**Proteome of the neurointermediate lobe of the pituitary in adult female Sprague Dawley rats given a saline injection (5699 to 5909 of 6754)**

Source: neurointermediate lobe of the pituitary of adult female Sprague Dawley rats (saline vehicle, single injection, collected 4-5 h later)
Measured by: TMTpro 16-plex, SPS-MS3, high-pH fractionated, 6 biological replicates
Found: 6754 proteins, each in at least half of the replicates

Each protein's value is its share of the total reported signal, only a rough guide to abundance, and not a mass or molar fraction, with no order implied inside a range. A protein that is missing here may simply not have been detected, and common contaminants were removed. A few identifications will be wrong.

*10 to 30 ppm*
A0A8I5ZQ09 (Uncharacterized protein); A0A8I6AHY3 (Uncharacterized protein); A0A8I6AJQ0 (Uncharacterized protein); A0A8I6ALW9 (Uncharacterized protein); Abca5 (Cholesterol transporter ABCA5); Ache (Carboxylic ester hydrolase); Acox3 (Peroxisomal acyl-coenzyme A oxidase 3); Adamtsl4 (ADAMTS-like protein 4); Aif1l (Allograft inflammatory factor 1-like); Akap1 (A kinase (PRKA) anchor protein 1, isoform CRA_b).
Akap17a (A-kinase-anchoring protein 17A); Als2 (Alsin); Amer2 (APC membrane recruitment protein 2); Apaf1 (Apoptotic protease-activating factor 1); Apoa2 (Apolipoprotein A-II); Apon (Apolipoprotein N); Arl4c (ADP ribosylation factor-like GTPase 4C); Atg101 (Autophagy-related protein 101); Atp5mk (ATP synthase F(0) complex subunit k, mitochondrial); Bccip (BRCA2 and CDKN1A-interacting protein).
Bola1 (BolA family member 1); C17h5orf24 (Similar to human chromosome 5 open reading frame 24); Ccdc141 (Coiled-coil domain-containing protein 141); Ccdc88c (Coiled-coil domain-containing 88C); Cck (Cholecystokinin); Ccpg1 (Cell cycle progression 1); Cd180 (CD180 antigen (Predicted), isoform CRA_a); Celf6 (CUGBP, Elav-like family member 6); Cfap298 (Cilia- and flagella-associated protein 298); Chchd1 (Coiled-coil-helix-coiled-coil-helix domain containing 1 (Predicted), isoform CRA_a).
Clic3 (Chloride intracellular channel 3); Clp1 (Polyribonucleotide 5'-hydroxyl-kinase Clp1); Coa3 (Cytochrome c oxidase assembly factor 3); Cog8 (Conserved oligomeric Golgi complex subunit 8); Cox6b1 (Cytochrome c oxidase subunit); Creb1 (Cyclic AMP-responsive element-binding protein 1); Crip1 (Cysteine-rich protein 1); Crtc3 (CREB-regulated transcription coactivator 3); Ctf1 (Cardiotrophin 1, isoform CRA_a); Cul9 (Cullin 9).
D3ZPL2 (Ig-like domain-containing protein); Daglb (sn-1-specific diacylglycerol lipase); Dcun1d5 (DCN1-like protein 5); Dcxr (L-xylulose reductase); Ddhd1 (DDHD domain-containing 1); Dennd2b (DENN domain-containing 2B); Dera (Deoxyribose-phosphate aldolase); Dffa (DNA fragmentation factor subunit alpha); Dnaaf2 (Protein kintoun); Dnajb14 (DnaJ heat shock protein family (Hsp40) member B14).
Dop1a (DOP1 leucine zipper-like protein A); Dpagt1 (Dolichyl-phosphate N-acetylglucosaminephosphotransferase 1); Dph5 (Diphthine methyl ester synthase); Dr1 (Protein Dr1); Dtx3 (Deltex E3 ubiquitin ligase 3); Efcab1 (EF hand calcium binding domain 1); Ei24 (Etoposide-induced protein 2.4 homolog); Eif1ad (Probable RNA-binding protein EIF1AD); Emcn (Endomucin); Eogt (EGF domain-specific O-linked N-acetylglucosamine transferase).
Ep400 (E1A-binding protein p400); Epb41l5 (Band 4.1-like protein 5); Ercc3 (General transcription and DNA repair factor IIH helicase/translocase subunit XPB); Ergic2 (ERGIC and golgi 2); Evi5 (Ecotropic viral integration site 5); F3 (Tissue factor); Fastkd2 (FAST kinase domain-containing protein 2, mitochondrial); Fbxo38 (F-box protein 38); Fdft1 (Squalene synthase); Fhl3 (Four and a half LIM domains 3).
Fut11 (GDP-fucose protein O-fucosyltransferase 4); Fzd1 (Frizzled-1); Gas7 (Growth arrest-specific protein 7); Gdf11 (Growth/differentiation factor 11); Gfm2 (Ribosome-releasing factor 2, mitochondrial); Ghrh (Somatoliberin); Gipc1 (PDZ domain-containing protein GIPC1); Gm5471 (Predicted pseudogene 5471); Golt1b (Golgi transport 1B); Gpat4 (Glycerol-3-phosphate acyltransferase 4).
Gpatch8 (G patch domain-containing 8); Gpc6 (Glypican 6); Gucy1a2 (Guanylate cyclase soluble subunit alpha-2); Gypc (Glycophorin-C); Hdac3 (Histone deacetylase 3); Hebp2 (Heme binding protein 2 (Predicted), isoform CRA_b); Hirip3 (HIRA-interacting protein 3); Hnrnpc (Heterogeneous nuclear ribonucleoprotein C); Homer3 (Homer protein homolog 3); Ifitm2 (Interferon-induced transmembrane protein 2).
Ift22 (Intraflagellar transport protein 22 homolog); Irf2bp2 (Interferon regulatory factor 2-binding protein 2); Irgm (Immunity-related GTPase family M protein); Jmjd8 (JmjC domain-containing protein 8); Kctd1 (BTB/POZ domain-containing protein KCTD1); Kif1b (6-phosphogluconate dehydrogenase, decarboxylating); Kxd1 (KxDL motif-containing protein 1); Las1l (LAS1-like (S. cerevisiae)); LOC100911769 (Band 4.1-like protein 1); LOC362758 (Peptidylprolyl isomerase (cyclophilin)-like 2-like).
LOC378467 (Promethin, isoform CRA_a); LOC683674 (Similar to Protein C7orf26 homolog); Lpcat4 (1-acylglycerol-3-phosphate O-acyltransferase 7 (Lysophosphatidic acid acyltransferase, eta) (Predicted)); Lrch3 (Leucine-rich repeats and calponin homology domain-containing 3); Lrrc41 (Leucine-rich repeat-containing protein 41); Lyar (Cell growth-regulating nucleolar protein); Lynx1 (Ly6/neurotoxin 1); Man1c1 (alpha-1,2-Mannosidase); Man2b2 (Ab2-450); Map7 (Microtubule-associated protein 7).
Mbl1 (Mannose-binding protein A); Mcoln1 (Mucolipin TRP cation channel 1); Mdk (Midkine); Mdn1 (Midasin AAA ATPase 1); Med29 (Mediator of RNA polymerase II transcription subunit 29); Med7 (Mediator of RNA polymerase II transcription subunit 7); Mertk (Tyrosine-protein kinase Mer); Mgst3 (Microsomal glutathione S-transferase 3); Mmp2 (72 kDa type IV collagenase); Mrps17 (Mitochondrial ribosomal protein S17).
Mtmr14 (Myotubularin-related protein 14); Naa30 (N(alpha)-acetyltransferase 30, NatC catalytic subunit); Ndc1 (Nucleoporin NDC1); Nde1 (Nuclear distribution protein nudE homolog 1); Nek6 (Serine/threonine-protein kinase Nek6); Nosip (Nitric oxide synthase-interacting protein); Nr2c2 (Nuclear receptor subfamily 2 group C member 2); Nr2c2ap (Nuclear receptor 2C2-associated protein); Oard1 (O-acyl-ADP-ribose deacylase 1); Oas1a (2'-5' oligoadenylate synthase).
Omg (Oligodendrocyte-myelin glycoprotein); P0CD96 (Overexpressed in colon carcinoma 1 protein homolog); Parl (Presenilins-associated rhomboid-like protein, mitochondrial); Pcdh9 (Protocadherin 9); Pde4a (Phosphodiesterase); Pdgfd (Platelet-derived growth factor D); Phf10 (PHD finger protein 10); Pik3ip1 (Phosphoinositide-3-kinase-interacting protein 1); Ppp1r16a (Protein phosphatase 1, regulatory subunit 16A); Prmt2 (HMT1 hnRNP methyltransferase-like 1 (S. cerevisiae), isoform CRA_c).
Prpf40b (Pre-mRNA-processing factor 40 homolog B); Pus7 (Pseudouridine synthase 7); Pwp1 (PWP1 homolog, endonuclein); Q6LED0 (Histone H3.1); Rab11a (Ras-related protein Rab-11A); Rabepk (Rab9 effector protein with kelch motifs); Rai1 (Retinoic acid-induced 1); Rarres2 (Retinoic acid receptor responder 2); Rassf2 (Ras association (RalGDS/AF-6) domain family 2); Rbfox2 (RNA binding protein fox-1 homolog 2).
rCG_53372; Reep4 (Receptor expression-enhancing protein 4); RGD1562310 (SREBP regulating gene protein); RGD1563668 (High mobility group protein B1); Rgl2 (Ral guanine nucleotide dissociation stimulator-like 2); Rgs6 (Regulator of G-protein-signaling 6); Rhoj (Ras homolog family member J); Rhoq (Rho-related GTP-binding protein RhoQ); Rit2 (GTP-binding protein Rit2); Rnf13 (E3 ubiquitin-protein ligase RNF13).
Rnf7 (Ring finger protein 7); Rpa2 (Replication protein A 32 kDa subunit); Rps28 (Small ribosomal subunit protein eS28); Rundc3b (RUN domain-containing protein 3B); Scamp4 (Secretory carrier-associated membrane protein 4); Scube1 (Signal peptide, CUB domain and EGF-like domain-containing 1); Sec22a (Vesicle-trafficking protein SEC22a); Sema4f (Semaphorin-4F); Septin7 (Septin-7); Sgce (Epsilon-sarcoglycan).
Shisa9 (Shisa family member 9); Sirt3 (Sirtuin 3); Slc25a23 (Similar to solute carrier family 25 (Mitochondrial carrier); Slc25a36 (Solute carrier family 25 member 36); Slc2a5 (Solute carrier family 2, facilitated glucose transporter member 5); Slc35f6 (Solute carrier family 35 member F6); Smarcd2 (SWI/SNF-related matrix-associated actin-dependent regulator of chromatin subfamily D member 2); Smpdl3b (Acid sphingomyelinase-like phosphodiesterase); Snupn (Snurportin-1); Spry4 (Sprouty RTK signaling antagonist 4).
Srsf3 (RCG61099, isoform CRA_b); Stat5a (Signal transducer and activator of transcription); Stk33 (Serine/threonine kinase 33); Svip (Small VCP/p97-interacting protein); Sytl5 (Synaptotagmin-like protein 5); Tbx19 (T-box transcription factor 19); Tctn1 (Tectonic family member 1); Tdrd3 (Tudor domain-containing protein 3); Timm21 (Mitochondrial import inner membrane translocase subunit Tim21); Tle4 (Transducin-like enhancer protein 4).
Tmcc2 (Similar to RIKEN cDNA 1110063G11 (Predicted)); Tmem184b (Transmembrane protein 184B); Tmem35a (Novel acetylcholine receptor chaperone); Tmem67 (Meckelin); Tmem68 (Transmembrane protein 68); Tor2a (Torsin-2A); Tubal3 (Tubulin alpha chain); Ubr7 (Ubiquitin protein ligase E3 component n-recognin 7); Usp54 (Inactive ubiquitin carboxyl-terminal hydrolase 54); Utp14a (UTP14A small subunit processome component).
Vangl1 (Vang-like protein); Vars2 (Valine--tRNA ligase, mitochondrial); Vkorc1l1 (Vitamin K epoxide reductase complex subunit 1-like protein 1); Vmac (Vimentin-type intermediate filament-associated coiled-coil protein); Wdr12 (Ribosome biogenesis protein WDR12); Xylt2 (Protein xylosyltransferase); Zdhhc2 (Palmitoyltransferase ZDHHC2); Zfp598 (RING-type E3 ubiquitin transferase); Zfyve28 (Zinc finger FYVE-type-containing 28); Zmat1 (Zinc finger, matrin-type 1).
Zmym2 (Zinc finger MYM-type-containing 2).